LILRB3 (Leukocyte immunoglobulin-like receptor subfamily B member 3), Homo sapiens

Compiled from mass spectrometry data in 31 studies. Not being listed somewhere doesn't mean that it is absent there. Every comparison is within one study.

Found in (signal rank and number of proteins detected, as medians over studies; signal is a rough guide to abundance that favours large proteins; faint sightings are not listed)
• blood neutrophils — no. 1100 of 3800 (5 studies, 360 to 2100)
• neutrophils — no. 1000 of 3000 (5 studies, 240 to 1900)
• monocytes — no. 1300 of 3900 (1 study)
• monocyte-derived macrophages — no. 2200 of 5000 (6 studies, 1100 to 3900)
• iPSC-derived macrophages — no. 3300 of 9100 (1 study)
• T cells — no. 2200 of 3400 (1 study)
• intermediate monocytes — no. 2500 of 4100 (1 study)
• low-density neutrophils — no. 2300 of 3200 (1 study)
• pleura — no. 3000 of 5500 (1 study)
• peripheral blood leukemia cells — no. 3200 of 5500 (1 study)
• peripheral blood mononuclear cells — no. 3500 of 6100 (2 studies, 3200 to 3700)
• thoracic aorta — no. 4700 of 6800 (1 study)

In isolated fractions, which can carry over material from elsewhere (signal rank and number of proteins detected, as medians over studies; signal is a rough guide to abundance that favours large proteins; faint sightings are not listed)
• monocytes, cell surface — no. 83 of 500 (1 study)

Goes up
• 7 days storage vs immediate processing, citrate tube, in large extracellular vesicles isolated from blood plasma of healthy adults: quantified only in Citrate 7 d (n=3)
• CAF-induced MDSC vs immature dendritic cells, in monocyte-derived myeloid cells from healthy human blood donors: 2.5-fold (n=3)

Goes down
• non-peripartum cardiomyopathy vs healthy donors, in left ventricular myocardium of adult women: 3.1-fold (n=4)

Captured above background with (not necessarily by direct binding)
• galectin-9 IP vs isotype IgG IP, in anti-galectin-9 immunoprecipitates from human monocyte-derived dendritic cells vs anti-IgG isotype control immunoprecipitates from human monocyte-derived dendritic cells: quantified only in Gal9 IP (n=3)

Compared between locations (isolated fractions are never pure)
• membrane/organelle fraction vs cytosol, resting cells, in Homo sapiens CD4+ T cells: 1.8-fold higher (n=3)
• low-density vs normal-density neutrophils, both from G-CSF-treated donors, in Homo sapiens: 14-fold lower (n=6)

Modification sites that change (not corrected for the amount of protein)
• S503 phosphorylation (O75022): M2a (M-CSF, then IL-4 and IL-13) vs M1 (GM-CSF, then LPS and IFN-γ), in primary human monocyte-derived macrophages differentiated in vitro from blood CD14+ monocytes: 3.7-fold lower (n=4)
• S557 phosphorylation (O75022): M2a (M-CSF, then IL-4 and IL-13) vs M1 (GM-CSF, then LPS and IFN-γ), in primary human monocyte-derived macrophages differentiated in vitro from blood CD14+ monocytes: 7.3-fold lower (n=4)